## Leu-Glu

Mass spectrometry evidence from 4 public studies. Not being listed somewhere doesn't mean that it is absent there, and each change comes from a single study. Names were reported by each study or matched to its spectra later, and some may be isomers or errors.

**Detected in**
blood serum (Homo sapiens) — 2 studies
jejunum lumen (Homo sapiens) — 1 study
cecal contents (Mus musculus) — 1 study
cecal contents (Mus musculus with Eggerthella lenta) — 1 study
large intestine contents (Mus musculus) — 1 study
large intestine contents (Mus musculus with Eggerthella lenta) — 1 study
small intestine contents (Mus musculus) — 1 study
small intestine contents (Mus musculus with Eggerthella lenta) — 1 study